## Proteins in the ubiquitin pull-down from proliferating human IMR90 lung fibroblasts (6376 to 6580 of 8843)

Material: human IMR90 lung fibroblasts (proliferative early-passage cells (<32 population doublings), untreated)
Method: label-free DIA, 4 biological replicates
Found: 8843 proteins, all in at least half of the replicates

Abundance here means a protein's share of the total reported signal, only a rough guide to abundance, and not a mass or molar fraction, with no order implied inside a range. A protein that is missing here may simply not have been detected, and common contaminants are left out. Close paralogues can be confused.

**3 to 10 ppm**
ABHD13 (Protein ABHD13) [Q7L211]; ACP6 (Lysophosphatidic acid phosphatase type 6) [Q9NPH0]; ACYP2 (Acylphosphatase-2) [P14621]; AGFG2 (Arf-GAP domain and FG repeat-containing protein 2) [O95081]; AIG1 (Androgen-induced gene 1 protein) [Q9NVV5]; AKTIP (AKT-interacting protein) [Q9H8T0]; ANKIB1 (Ankyrin repeat and IBR domain-containing protein 1) [Q9P2G1]; ANKRD50 (Ankyrin repeat domain-containing protein 50) [Q9ULJ7]; ANKZF1 (tRNA endonuclease ANKZF1) [Q9H8Y5]; AOX1 (Aldehyde oxidase) [Q06278]; APTX (Aprataxin) [Q7Z2E3]; AREL1 (Apoptosis-resistant E3 ubiquitin protein ligase 1) [O15033]; ARSJ (Arylsulfatase J) [Q5FYB0]; ASB1 (Ankyrin repeat and SOCS box protein 1) [Q9Y576]; ASB3 (Ankyrin repeat and SOCS box protein 3) [Q9Y575]; ASS1 (Argininosuccinate synthase) [P00966]; ATG4A (Cysteine protease ATG4A) [Q8WYN0]; ATN1 (Atrophin-1) [P54259].
BMPR1A (Bone morphogenetic protein receptor type-1A) [P36894]; C5orf24 (UPF0461 protein C5orf24) [Q7Z6I8]; C7orf25 (UPF0415 protein C7orf25) [Q9BPX7]; CALB2 (Calretinin) [P22676]; CBX8 (Chromobox protein homolog 8) [Q9HC52]; CDC25C (M-phase inducer phosphatase 3) [P30307]; CDC6 (Cell division control protein 6 homolog) [Q99741]; CDCA3 (Cell division cycle-associated protein 3) [Q99618]; CDCP1 (CUB domain-containing protein 1) [Q9H5V8]; CDK19 (Cyclin-dependent kinase 19) [Q9BWU1]; CEBPZOS (Protein CEBPZOS) [A8MTT3]; CENPK (Centromere protein K) [Q9BS16]; CEP250 (Centrosome-associated protein CEP250) [Q9BV73]; CHD9 (Chromodomain-helicase-DNA-binding protein 9) [Q3L8U1]; CHSY1 (Chondroitin sulfate synthase 1) [Q86X52]; CLK3 (Dual specificity protein kinase CLK3) [P49761]; CNOT6 (CCR4-NOT transcription complex subunit 6) [Q9ULM6]; CORO2A (Coronin-2A) [Q92828].
CRBN (Protein cereblon) [Q96SW2]; CRIPT (Cysteine-rich PDZ-binding protein) [Q9P021]; CRTC3 (CREB-regulated transcription coactivator 3) [Q6UUV7]; CTH (Cystathionine gamma-lyase) [P32929]; CUL9 (Cullin-9) [Q8IWT3]; CYB5R2 (NADH-cytochrome b5 reductase 2) [Q6BCY4]; DVL1 (Segment polarity protein dishevelled homolog DVL-1) [O14640]; EID2 (EP300-interacting inhibitor of differentiation 2) [Q8N6I1]; EIF2AK3 (Eukaryotic translation initiation factor 2-alpha kinase 3) [Q9NZJ5]; ELOVL4 (Very long chain fatty acid elongase 4) [Q9GZR5]; EME1 (Structure-specific endonuclease subunit EME1) [Q96AY2]; ENOSF1 (Mitochondrial enolase superfamily member 1) [Q7L5Y1]; ENTPD4 (Ectonucleoside triphosphate diphosphohydrolase 4) [Q9Y227]; ETNK1 (Ethanolamine kinase 1) [Q9HBU6]; FAM193A [A0A1B0GVL4]; FAM83D (Protein FAM83D) [Q9H4H8]; FBXL12 (F-box/LRR-repeat protein 12) [Q9NXK8]; FBXO5 (F-box only protein 5) [Q9UKT4].
FCHSD2 (F-BAR and double SH3 domains protein 2) [O94868]; FILIP1L (Filamin A-interacting protein 1-like) [Q4L180]; FLI1 (Friend leukemia integration 1 transcription factor) [Q01543]; FNBP4 (Formin-binding protein 4) [Q8N3X1]; FOXK2 (Forkhead box protein K2) [Q01167]; FUNDC1 (FUN14 domain-containing protein 1) [Q8IVP5]; GDE1 (Glycerophosphodiester phosphodiesterase 1) [Q9NZC3]; GLE1 (mRNA export factor GLE1) [Q53GS7]; GMNN (Geminin) [O75496]; GNAS (Guanine nucleotide-binding protein G(s) subunit alpha isoforms short) [P63092]; GON4L (GON-4-like protein) [Q3T8J9]; GRK5 (G protein-coupled receptor kinase 5) [P34947]; GRK6 (G protein-coupled receptor kinase 6) [P43250]; GSTA4 (Glutathione S-transferase A4) [O15217]; HINT3 (Adenosine 5'-monophosphoramidase HINT3) [Q9NQE9]; HS6ST1 (Heparan-sulfate 6-O-sulfotransferase 1) [O60243]; IBA57 (Iron-sulfur cluster assembly factor IBA57, mitochondrial) [Q5T440]; IFT56 (Intraflagellar transport protein 56) [A0AVF1].
IFT70A (Intraflagellar transport protein 70A) [Q86WT1]; IGF1R (Insulin-like growth factor 1 receptor) [P08069]; ILRUN (Protein ILRUN) [Q9H6K1]; INIP (SOSS complex subunit C) [Q9NRY2]; INTS9 (Integrator complex subunit 9) [Q9NV88]; IRAG1 (Inositol 1,4,5-triphosphate receptor associated 1) [Q9Y6F6]; KDM4B (Lysine-specific demethylase 4B) [F5GX28]; KDM5B (Lysine-specific demethylase 5B) [Q9UGL1]; KHNYN (Protein KHNYN) [O15037]; KLF3 (Krueppel-like factor 3) [P57682]; KLHDC4 (Kelch domain-containing protein 4) [Q8TBB5]; LAMA1 (Laminin subunit alpha-1) [P25391]; LCMT2 (tRNA wybutosine-synthesizing protein 4) [O60294]; LETMD1 (LETM1 domain-containing protein 1) [Q6P1Q0]; LRCH1 (Leucine-rich repeat and calponin homology domain-containing protein 1) [Q9Y2L9]; LRRC8D (Volume-regulated anion channel subunit LRRC8D) [Q7L1W4]; LTBP2 (Latent-transforming growth factor beta-binding protein 2) [Q14767]; MALSU1 (Mitochondrial assembly of ribosomal large subunit protein 1) [Q96EH3].
MAN1C1 (Mannosyl-oligosaccharide 1,2-alpha-mannosidase IC) [Q9NR34]; MARCHF7 (E3 ubiquitin-protein ligase MARCHF7) [Q9H992]; MDFIC (MyoD family inhibitor domain-containing protein) [Q9P1T7]; MFSD8 (Major facilitator superfamily domain-containing protein 8) [Q8NHS3]; MLKL (Mixed lineage kinase domain-like protein) [Q8NB16]; MLYCD (Malonyl-CoA decarboxylase, mitochondrial) [O95822]; MPPE1 (Metallophosphoesterase 1) [Q53F39]; MPV17 (Mitochondrial inner membrane protein Mpv17) [P39210]; MRAS (Ras-related protein M-Ras) [O14807]; MTARC2 (Mitochondrial amidoxime reducing component 2) [Q969Z3]; MTSS2 (Protein MTSS 2) [Q765P7]; NDN (Necdin) [Q99608]; NIPA2 (Magnesium transporter NIPA2) [Q8N8Q9]; NLRP1 (NACHT, LRR and PYD domains-containing protein 1) [Q9C000]; NME6 (Nucleoside diphosphate kinase 6) [O75414]; NOCT (Nocturnin) [Q9UK39]; NPHP3 (Nephrocystin-3) [Q7Z494]; OAF (Out at first protein homolog) [Q86UD1].
OFD1 (Centriole and centriolar satellite protein OFD1) [O75665]; OPLAH (5-oxoprolinase) [O14841]; ORAI1 (Calcium release-activated calcium channel protein 1) [Q96D31]; OTUD5 (OTU domain-containing protein 5) [Q96G74]; PARP10 (Protein mono-ADP-ribosyltransferase PARP10) [Q53GL7]; PARS2 (Probable proline--tRNA ligase, mitochondrial) [Q7L3T8]; PDCD2L (Programmed cell death protein 2-like) [Q9BRP1]; PDSS2 (All trans-polyprenyl-diphosphate synthase PDSS2) [Q86YH6]; PDZD8 (PDZ domain-containing protein 8) [Q8NEN9]; PEX13 (Peroxisomal membrane protein PEX13) [Q92968]; PGPEP1 (Pyroglutamyl-peptidase 1) [Q9NXJ5]; PHETA2 (Sesquipedalian-2) [Q6ICB4]; PI4K2B (Phosphatidylinositol 4-kinase type 2-beta) [Q8TCG2]; PIGO (GPI ethanolamine phosphate transferase 3, catalytic subunit) [Q8TEQ8]; PIK3R3 (Phosphatidylinositol 3-kinase regulatory subunit gamma) [Q92569]; PLA2G4A (Cytosolic phospholipase A2) [P47712]; POLL (DNA polymerase lambda) [Q9UGP5]; POM121 (Nuclear envelope pore membrane protein POM 121) [Q96HA1].
POSTN (Periostin) [Q15063]; PPP1R14A (Protein phosphatase 1 regulatory subunit 14A) [Q96A00]; PPP1R37 (Protein phosphatase 1 regulatory subunit 37) [O75864]; RAB11FIP1 (Rab11 family-interacting protein 1) [Q6WKZ4]; RAB29 (Ras-related protein Rab-7L1) [O14966]; RAB40C (Ras-related protein Rab-40C) [Q96S21]; RASSF8 (Ras association domain-containing protein 8) [Q8NHQ8]; RBM45 (RNA-binding protein 45) [Q8IUH3]; REL (Proto-oncogene c-Rel) [Q04864]; RIC1 (Guanine nucleotide exchange factor subunit RIC1) [Q4ADV7]; RNASEH1 (Ribonuclease H1) [O60930]; RNASET2 (Ribonuclease T2) [O00584]; RNF220 (E3 ubiquitin-protein ligase RNF220) [Q5VTB9]; RSRC1 (Serine/Arginine-related protein 53) [Q96IZ7]; S100A4 (Protein S100-A4) [P26447]; SAMD8 (Sphingomyelin synthase-related protein 1) [Q96LT4]; SASH1 (SAM and SH3 domain-containing protein 1) [O94885]; SECISBP2L (Selenocysteine insertion sequence-binding protein 2-like) [Q93073].
SEMA3C (Semaphorin-3C) [Q99985]; SENP1 (Sentrin-specific protease 1) [Q9P0U3]; SGCB (Beta-sarcoglycan) [Q16585]; SH2D5 (SH2 domain-containing protein 5) [Q6ZV89]; SKA1 (SKA complex subunit 1) [Q96BD8]; SKI (Ski oncogene) [P12755]; SLC23A2 (Solute carrier family 23 member 2) [Q9UGH3]; SLC25A28 (Mitoferrin-2) [Q96A46]; SLC35B1 (Solute carrier family 35 member B1) [P78383]; SLC39A10 (Zinc transporter ZIP10) [Q9ULF5]; SLC39A9 (Zinc transporter ZIP9) [Q9NUM3]; SLC46A1 (Proton-coupled folate transporter) [Q96NT5]; SMIM12 (Small integral membrane protein 12) [Q96EX1]; SMPDL3A (Cyclic GMP-AMP phosphodiesterase SMPDL3A) [Q92484]; SNX19 (Sorting nexin-19) [Q92543]; SNX7 (Sorting nexin-7) [Q9UNH6]; SOCS6 (Suppressor of cytokine signaling 6) [O14544]; SORT1 (Sortilin) [Q99523].
SPG11 (Spatacsin) [Q96JI7]; SPON2 (Spondin-2) [Q9BUD6]; SRD5A3 (Polyprenal reductase) [Q9H8P0]; SS18 (Protein SSXT) [Q15532]; STXBP2 (Syntaxin-binding protein 2) [Q15833]; SYTL4 (Synaptotagmin-like protein 4) [Q96C24]; TADA1 (Transcriptional adapter 1) [Q96BN2]; TATDN3 (Deoxyribonuclease TATDN3) [Q17R31]; TBC1D20 (TBC1 domain family member 20) [Q96BZ9]; TCEAL9 (Transcription elongation factor A protein-like 9) [Q9UHQ7]; TDRD7 (Tudor domain-containing protein 7) [Q8NHU6]; TECPR2 (Tectonin beta-propeller repeat-containing protein 2) [O15040]; TGFBR1 (TGF-beta receptor type-1) [P36897]; TM2D1 (TM2 domain-containing protein 1) [Q9BX74]; TMEM128 (Transmembrane protein 128) [Q5BJH2]; TMEM161A (Transmembrane protein 161A) [Q9NX61]; TMEM209 (Transmembrane protein 209) [Q96SK2]; TMEM223 (Transmembrane protein 223) [A0PJW6].
TMLHE (Trimethyllysine dioxygenase, mitochondrial) [Q9NVH6]; TNIK (TRAF2 and NCK-interacting protein kinase) [Q9UKE5]; TOX2 (TOX high mobility group box family member 2) [Q96NM4]; TRIM14 (Tripartite motif-containing protein 14) [Q14142]; TSC22D1 (TSC22 domain family protein 1) [Q15714]; TSPAN9 (Tetraspanin-9) [O75954]; TTC39B (Tetratricopeptide repeat protein 39B) [Q5VTQ0]; TULP3 (Tubby-related protein 3) [O75386]; TYW1 (S-adenosyl-L-methionine-dependent tRNA 4-demethylwyosine synthase TYW1) [Q9NV66]; TYW5 (tRNA wybutosine-synthesizing protein 5) [A2RUC4]; UBAC2 (Ubiquitin-associated domain-containing protein 2) [Q8NBM4]; UST (Uronyl 2-sulfotransferase) [Q9Y2C2]; UTP23 (rRNA-processing protein UTP23 homolog) [Q9BRU9]; UVRAG (UV radiation resistance-associated gene protein) [Q9P2Y5]; VGLL4 (Transcription cofactor vestigial-like protein 4) [Q14135]; XYLB (Xylulose kinase) [O75191]; ZBTB9 (Zinc finger and BTB domain-containing protein 9) [Q96C00]; ZFP90 (Zinc finger protein 90 homolog) [Q8TF47].
ZFX (Zinc finger X-chromosomal protein) [P17010]; ZMYM2 (Zinc finger MYM-type protein 2) [Q9UBW7]; ZNF24 (Zinc finger protein 24) [P17028]; ZNF428 (Zinc finger protein 428) [Q96B54]; ZNF516 (Zinc finger protein 516) [Q92618]; ZNF592 (Zinc finger protein 592) [Q92610]; ZSCAN26 (Zinc finger and SCAN domain-containing protein 26) [Q16670].